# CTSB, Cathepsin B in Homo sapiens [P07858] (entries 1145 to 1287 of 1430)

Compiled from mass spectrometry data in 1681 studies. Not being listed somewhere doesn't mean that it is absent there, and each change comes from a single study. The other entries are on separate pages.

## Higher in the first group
narciclasine (24 h) vs DMSO [human HMC3 microglial cells]: 1.6x (n=3)
PSTK knockout vs wild type [human HT-1080 cells]: 1.6x (n=5)
PSTK knockout vs wild type, both treated with BSO [human HT-1080 cells]: 2.1x (n=5)
PHD2 and GSTP1 double knockout vs control [human HT29 colorectal cancer cells]: 2.1x (n=3)
ADAM15 siRNA knockdown vs non-targeting control siRNA [serum-free conditioned medium of human HTB94 chondrosarcoma cells]: 2.2x (n=3)
ionizing radiation-induced senescence vs proliferating cells [human hTERT RPE-1 retinal pigment epithelial cells]: 2.1x (n=4)
day 7 vs day 0 of differentiation [human imBMEP-A immortalized bone marrow erythroid progenitor cells]: 3.1x (n=8)
replicative senescent vs proliferative [NP-40-insoluble fraction of human IMR90 lung fibroblasts]: 1.8x (n=4)
replicative senescent vs proliferative, both ATP-supplemented [NP-40-insoluble fraction of human IMR90 lung fibroblasts]: 2x (n=4)
replicative senescent vs proliferative [NP-40-soluble fraction of human IMR90 lung fibroblasts]: 1.8x (n=4)
replicative senescent vs proliferative, both ATP-supplemented [NP-40-soluble fraction of human IMR90 lung fibroblasts]: 2.1x (n=4)
replicative senescent vs proliferative [total lysate of human IMR90 lung fibroblasts]: 1.8x (n=4)
Inflachromene (5 days) vs untreated [proliferative early-passage human IMR90 lung fibroblasts]: 2x (n=3)
hydrogen peroxide (2 h, lysed 24 h later) vs untreated [proliferative early-passage human IMR90 lung fibroblasts]: 1.5x (n=3)
replicative senescence vs proliferative, both treated with 8 uM Bortezomib for 4 h [human IMR90 lung fibroblasts]: 1.6x (n=4)
induced hepatocytes vs iPSCs, both control [induced hepatocytes differentiated from human iPSCs in culture vs human induced pluripotent stem cells]: 29x (n=5)
Ngn2-induced neurons (18 days) vs hiPSCs [human hiPSC-derived Ngn2-induced neurons vs human hiPSCs]: 9x (n=2)
differentiation time point 10 vs time point 1 [human iPSC-derived NGN2-induced glutamatergic neurons]: 5.5x (n=2)
day 1 vs day 0 of neuronal differentiation [H9 human embryonic stem cells differentiating into induced neurons by NGN2 induction]: 1.4x (n=2)
day 2 vs day 0 of neuronal differentiation [H9 human embryonic stem cells differentiating into induced neurons by NGN2 induction]: 2.4x (n=2)
day 4 vs day 0 of neuronal differentiation [H9 human embryonic stem cells differentiating into induced neurons by NGN2 induction]: 3.9x (n=2)
day 6 vs day 0 of neuronal differentiation [H9 human embryonic stem cells differentiating into induced neurons by NGN2 induction]: 4.3x (n=2); this study has 7 more such comparisons
9 days of differentiation vs undifferentiated iPSCs [human iPSC-derived NGN2-induced glial-free excitatory neurons (igNeurons) differentiated from iPSCs]: 7.1x (n=3)
day 40 neurons vs undifferentiated iPSCs [human iPSC-derived NGN2-induced glial-free excitatory neurons (igNeurons) differentiated from iPSCs]: 14x (n=3)
FAM134C-GFP rescue vs double knockout without rescue [human H9 embryonic stem cell-derived induced neurons at day 12 of differentiation]: 1.5x (n=3)
day 7 of neuronal induction vs undifferentiated iPSCs [human iPSC-derived cells carrying doxycycline-inducible NGN2, cultured feeder-free]: 3.3x (n=3)
day 14 of neuronal induction vs undifferentiated iPSCs [human iPSC-derived cells carrying doxycycline-inducible NGN2, cultured feeder-free]: 4.3x (n=3)
aneurysm tissue without thrombus vs control aorta [infrarenal abdominal aorta tissue from human adults]: 2.3x (n=5)
day 60 vs day 5 of maturation, wild type [human iPSC-derived cardiomyocytes]: 9.8x (n=3)
day 60 vs day 5 of maturation, cTnC D65A mutant [human iPSC-derived cardiomyocytes]: 9.8x (n=3)
iPSC-derived endothelial cells (day 21) vs undifferentiated iPSCs [human iPSC-derived endothelial cells vs human induced pluripotent stem cells]: 10x (n=3)
day 17 of differentiation vs day 0 [human induced pluripotent stem cells differentiated into keratinocytes in culture]: 13x (n=5)
day 3 of neuronal differentiation vs undifferentiated iPSCs [human KOLF2.1J iPSCs differentiated into neurons in culture]: 2.3x (n=5)
day 7 of neuronal differentiation vs undifferentiated iPSCs [human KOLF2.1J iPSCs differentiated into neurons in culture]: 3.8x (n=5)
day 10 of neuronal differentiation vs undifferentiated iPSCs [human KOLF2.1J iPSCs differentiated into neurons in culture]: 6.2x (n=5)
day 14 of neuronal differentiation vs undifferentiated iPSCs [human KOLF2.1J iPSCs differentiated into neurons in culture]: 7.6x (n=5); this study has 2 more such comparisons
day 3 vs day 0 of doxycycline-induced NGN3 differentiation [human NGN3-inducible iPSC-derived neurons (NGN3m line) differentiated in culture]: 1.8x (n=3)
day 5 vs day 0 of doxycycline-induced NGN3 differentiation [human NGN3-inducible iPSC-derived neurons (NGN3m line) differentiated in culture]: 1.7x (n=3)
day 4 of differentiation vs day 0 iPSCs [human Ff-I01 iPSCs differentiated into hepatocyte-like cells in 2D culture]: 2.3x (n=2)
day 7 of differentiation vs day 0 iPSCs [human Ff-I01 iPSCs differentiated into hepatocyte-like cells in 2D culture]: 3.3x (n=3)
day 9 of differentiation vs day 0 iPSCs [human Ff-I01 iPSCs differentiated into hepatocyte-like cells in 2D culture]: 5.5x (n=3)
day 11 of differentiation vs day 0 iPSCs [human Ff-I01 iPSCs differentiated into hepatocyte-like cells in 2D culture]: 13x (n=3); this study has 3 more such comparisons
basal-out suspension culture vs Matrigel culture, both in differentiation medium for 6 days [human jejunal enteroids derived from adult stem cells]: 1.8x (n=4)
apical-out suspension culture vs Matrigel culture, both in differentiation medium for 6 days [human jejunal enteroids derived from adult stem cells]: 3.9x (n=4)
erdafitinib-resistant vs parental [human JMSU1 bladder cancer cells]: 1.5x (n=3)
pitavastatin (24 h) vs DMSO, in BRAF-inhibitor resistant cells [human K029A melanoma cells]: 1.4x (n=3)
PMA vs untreated, in SNORD127-inactivated cells [human K562 cells with SNORD127 gene inactivated]: 2.7x (n=3)
PMA vs untreated, in SNORD98-inactivated cells [human K562 cells with SNORD98 gene inactivated]: 2.6x (n=4)
PMA vs untreated, in SNORD91A-inactivated cells [human K562 cells with SNORD91A gene inactivated]: 3.1x (n=4)
MYLIP knockdown vs non-targeting control [lysosomes isolated by Lyso-IP from human K562 CRISPRi cells (total lysosomal extract)]: 1.9x (n=3)
imatinib vs untreated in K562 [human K562 chronic myeloid leukemia cells and their imatinib-resistant derivative ImR]: 1.4x (n=4)
differentiation day 1 (24 h) vs proliferating myoblasts (day -1) [immortalized human KM155C25 skeletal muscle satellite cells]: 1.5x (n=3)
differentiation day 2 (48 h) vs proliferating myoblasts (day -1) [immortalized human KM155C25 skeletal muscle satellite cells]: 1.3x (n=3)
severe alcohol-related hepatitis vs healthy liver [RIPA-soluble protein fraction of human liver tissue]: 2x (n=11)
severe alcohol-related hepatitis vs alcohol-related cirrhosis [RIPA-soluble protein fraction of human liver tissue]: 1.9x (n=12)
severe alcohol-related hepatitis vs healthy liver [RIPA-insoluble protein fraction of human liver tissue]: 1.7x (n=11)
apalutamide-resistant vs parental [human LNCaP prostate cancer cells grown in 2D culture]: 2.1x (n=3)
apalutamide-resistant vs parental [human LNCaP prostate cancer cells grown as 3D organoids in matrix]: 1.8x (n=4)
day 15 of differentiation vs day 0, wild type [human LUHMES cells differentiated towards neurons in culture]: 5.6x (n=3)
CL1-5 cell line vs CL1-0 cell line [membrane proteins from human lung adenocarcinoma cell lines]: 72x (n=3)
fibrotic honeycomb airways vs non-fibrotic control airways [airway cells laser-microdissected from human lung tissue sections]: 4.4x (n=6)
M1 macrophages vs monocytes [monocyte-derived myeloid cells from healthy human blood donors vs monocytes from healthy human blood donors]: 6.5x (n=3)
M2 macrophages vs monocytes [monocyte-derived myeloid cells from healthy human blood donors vs monocytes from healthy human blood donors]: 3.9x (n=3)
TGF-β1 (10 days) vs untreated [human MCF10A cells]: 3.5x (n=2)
STARD7 shRNA knockdown vs control shRNA [human MCF7 breast cancer cells]: 1.7x (n=3)
cisplatin-resistant vs cisplatin-sensitive [human MDA-MB-231 triple-negative breast cancer cells]: 4.4x (n=3)
palbociclib (7 days) vs DMSO, in serum-containing medium [human MDA-MB-231 breast cancer cells]: 1.9x (n=2)
palbociclib (7 days) vs DMSO, serum-free medium for the last 24 h [human MDA-MB-231 breast cancer cells]: 1.9x (n=3)
radioresistant vs parental (radiosensitive) [human MDA-MB-231 triple-negative breast cancer cells]: 1.8x (n=3)
YKL-06-102 (24 h) vs DMSO [human MM.1S multiple myeloma cells]: 1.4x (n=2)
wild-type COX4I1 cDNA vs empty vector [mitochondria isolated from COX4I1-knockout human MOLM-13 leukemia cells]: 1.6x (n=3)
100 nM crenolanib vs DMSO control [human MOLM-14 acute myeloid leukemia cells]: 1.4x (n=3)
crenolanib plus HPI-1 combination vs DMSO control [human MOLM-14 acute myeloid leukemia cells]: 1.4x (n=3)
M2a (M-CSF, then IL-4 and IL-13) vs M1 (GM-CSF, then LPS and IFN-γ) [primary human monocyte-derived macrophages differentiated in vitro from blood CD14+ monocytes]: 3.3x (n=4)
M2c (M-CSF, then IL-10) vs M1 (GM-CSF, then LPS and IFN-γ) [primary human monocyte-derived macrophages differentiated in vitro from blood CD14+ monocytes]: 3.2x (n=4)
differentiation time point 10 vs time point 1 [human iPSC-derived patterned motor neurons]: 3.9x (n=2)
ALKAL2 with lorlatinib vs ALKAL2 alone, 24 h [human NB1 neuroblastoma cells]: 1.5x (n=2)
neural progenitor cells vs pluripotent stem cells [neural progenitor cells differentiated from human induced pluripotent stem cells vs human induced pluripotent stem cells]: 2.8x (n=6)
DOT1L inhibitor plus EZH2 inhibitor vs DMSO [human OCI-Ly18 diffuse large B cell lymphoma cells]: 1.9x (n=4)
DOT1L inhibitor plus EZH2 inhibitor vs DMSO [human OCI-Ly8 diffuse large B cell lymphoma cells]: 1.5x (n=4)
PRLX-93936 (500 nM, 10 h) vs DMSO [human PANC-1 pancreatic cancer cells]: 1.6x (n=3)
acinar cell carcinoma vs normal [formalin-fixed paraffin-embedded pancreas tissue from people]: 2.9x (n=9)
pancreatoblastoma vs normal [formalin-fixed paraffin-embedded pancreas tissue from people]: 4.8x (n=9)
pancreatic ductal adenocarcinoma vs normal [formalin-fixed paraffin-embedded pancreas tissue from people]: 6.5x (n=9)
500 nM brequinar (7 days) vs DMSO [human PaTu-8902 pancreatic cancer cells]: 1.4x (n=3)
5 uM brequinar (7 days) vs DMSO [human PaTu-8902 pancreatic cancer cells]: 1.6x (n=3)
5 uM brequinar (24 h) vs DMSO [human PaTu-8988T pancreatic cancer cells]: 1.4x (n=3)
IL-1β priming vs unprimed [conditioned medium of placenta-derived mesenchymal stromal cells from human donors]: 1.8x (n=3)
olaparib plus abiraterone (24 h) vs untreated [patient-derived organoids from metastatic prostate cancer (line B110L)]: 1.7x (n=2)
day 3 vs day 0 of neuronal induction, 2D culture [human ReNcell neural stem cells differentiated into neurons]: 2x (n=2)
day 8 vs day 0 of neuronal induction, 2D culture [human ReNcell neural stem cells differentiated into neurons]: 3x (n=2)
day 18 vs day 0 of neuronal induction, 2D culture [human ReNcell neural stem cells differentiated into neurons]: 3.8x (n=2)
day 3 vs day 0 of neuronal induction, 3D culture [human ReNcell neural stem cells differentiated into neurons]: 1.8x (n=2); this study has 2 more such comparisons
TBC1D20 knockout vs wild type [human RPE1 cells]: 1.6x (n=3)
palbociclib 6 days vs 2 days [human RPE1 cells arrested in G1 with palbociclib]: 1.7x (n=3)
retinoic acid (7 days) vs vehicle [human SH-SY5Y neuroblastoma cells]: 3.7x (n=3)
FT671 vs DMSO, undifferentiated [human SH-SY5Y neuroblastoma cells]: 2.6x (n=3)
retinoic acid in 10% FBS for 6 days vs undifferentiated [human SH-SY5Y neuroblastoma cells]: 2.7x (n=3)
retinoic acid then retinoic acid plus TPA in 10% FBS for 6 days vs undifferentiated [human SH-SY5Y neuroblastoma cells]: 2.1x (n=3)
retinoic acid in 3% FBS for 6 days vs undifferentiated [human SH-SY5Y neuroblastoma cells]: 1.6x (n=3)
retinoic acid then retinoic acid plus TPA in 3% FBS for 6 days vs undifferentiated [human SH-SY5Y neuroblastoma cells]: 1.6x (n=3)
differentiation for 10 days vs undifferentiated, wild type [human SH-SY5Y neuroblastoma cells]: 3.7x (n=3)
lesional vs normally looking skin of psoriasis patients [skin biopsies of human volunteers and psoriasis patients]: 2x (n=5)
7 days after wounding vs 1 day after wounding [full-thickness skin biopsies from leg wounds of healthy older adults]: 1.7x (n=14)
abrocitinib 4 weeks vs before treatment, lesional skin [skin tape strips from adults with moderate-to-severe atopic dermatitis, abrocitinib arm]: 2.2x (n=11)
primary ciliary dyskinesia vs cystic fibrosis before therapy [sputum of adults and adolescents]: 2.9x (n=29)
FB23-2 (8 µM, 24 h) vs DMSO [patient-derived SU-DIPGXIII diffuse midline glioma cells]: 2.7x (n=3)
hypoxia vs normoxia, both at pH 6.4 [human SW1222 colorectal cancer cells]: 1.6x (n=3)
oxaliplatin vs untreated, both with scramble siRNA [human SW620 colorectal cancer cells]: 2.6x (n=3)
early-onset Alzheimer's disease vs age-matched cognitively unimpaired younger controls [post-mortem middle temporal lobe grey matter from human donors]: 2.3x (n=11)
M1 polarisation (IFN-γ and LPS) vs unpolarised M0 [serum-free conditioned medium from PMA-differentiated human THP-1 macrophages]: 2.9x (n=3)
M2 polarisation (IL-4 and IL-13) vs unpolarised M0 [serum-free conditioned medium from PMA-differentiated human THP-1 macrophages]: 2.4x (n=3)
PMA-differentiated M0 macrophages vs undifferentiated THP-1 monocytes [PMA-differentiated human THP-1 macrophages vs human THP-1 cells]: 29x (n=3)
M1-like polarization (IFN-gamma + LPS) vs M0 macrophages [PMA-differentiated human THP-1 macrophages]: 1.5x (n=3)
squamous cell carcinoma vs basal cell carcinoma [tumour interstitial fluid from human skin tumour biopsies]: 2.1x (n=7)
prostratin vs untreated [human U1 promonocytic cells latently infected with HIV-1]: 1.4x (n=3)
temozolomide for 6 days vs untreated [human U251 glioblastoma cells under continuous temozolomide treatment]: 1.8x (n=5)
temozolomide for 10 days vs untreated [human U251 glioblastoma cells under continuous temozolomide treatment]: 2x (n=5)
temozolomide for 13 days vs untreated [human U251 glioblastoma cells under continuous temozolomide treatment]: 1.8x (n=5)
Nutlin-3a (24 h) vs DMSO, in parental cells [human U2OS osteosarcoma cells]: 2x (n=10)
Nutlin-3a (24 h) vs DMSO, in RFX7 knock-out cells [human U2OS osteosarcoma cells]: 2.1x (n=10)
TBXT-inhibiting DARPin D4 vs control DARPin E3_5, both with non-targeting sgRNA [human UM-Chor1 chordoma cells expressing Cas9]: 2.1x (n=3)
TBXT-inhibiting DARPin D4 vs control DARPin E3_5, both with IGFBP3 knockout [human UM-Chor1 chordoma cells expressing Cas9]: 1.8x (n=3)
recipients 4 weeks after transplantation vs donors before transplantation [urine of people in living kidney transplantation]: 2.1x (n=23)
reconditioning with whole blood vs decellularized [tissue-engineered human veins]: 2.9x (n=15)
GRASP55 knockout vs wild type [secreted proteins in culture medium of human WI-26 fibroblasts]: 2.1x (n=4)
aging vs control [human WI-38 fibroblast cells]: 2.6x
miR-141 overexpression vs scrambled control [human WPMY-1 prostate stromal cells]: 1.5x (n=3)

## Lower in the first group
22Rv1 prostate cancer cells vs benign RWPE-1 cells, both in MEM [human 22Rv1 prostate cancer cells vs human RWPE-1 benign prostate epithelial cells]: 2.5x (n=3)
PTGES3 CRISPRi knockdown vs control sgRNA [human 22Rv1 prostate cancer cells expressing CRISPRi]: 1.7x (n=3)
thalidomide-degrader-resistant vs parental [human A1847 ovarian cancer cells]: 2.4x (n=4)
ML-792 (SUMOi) vs DMSO, 24 h after induction [chromatin fraction of human BLaER1 cells]: 2.8x (n=3)
adipogenic differentiation (14 days) vs undifferentiated [human bone marrow-derived mesenchymal stromal cells expanded in culture]: 2.1x (n=5)
BT-549 triple-negative breast cancer cells vs non-tumorigenic MCF-10A cells [human BT-549 breast cancer cells vs human MCF-10A breast epithelial cells]: 1.6x (n=9)
alpha variant SARS-CoV-2 (7 days) vs not infected [human Calu-3 lung adenocarcinoma cells]: 1.4x (n=3)
anti-CD3/CD28 activation (12 h) vs unstimulated [human CD4+ T cells isolated from peripheral blood]: 2.9x (n=3)
1% O2 vs 20% O2 for 7 days [primary human coronary artery endothelial cells cultured for 7 days]: 2x (n=5)
P2 + P5 peptides vs untreated [secreted proteins in serum-free culture supernatant of primary human dermal fibroblasts]: 5.7x (n=3)
rosiglitazone vs solvent control [adipocytes differentiated in culture from stromal vascular fraction cells of human subcutaneous adipose tissue]: 2x (n=7)
Barrett's esophagus vs normal esophagus [esophageal biopsies from humans]: 1.9x (n=5)
10 uM niclosamide vs DMSO [human foreskin fibroblasts (HFF)]: 2.8x (n=3, technical repeats)
BRG1 knockout after 8 months vs early time point [human HCT116 colorectal cancer cells]: 1.6x (n=2)
CSC-enriched spheroids in serum-free 3D culture vs adherent parental cells in serum-containing medium [human HCT116 colorectal cancer cells]: 1.8x (n=3)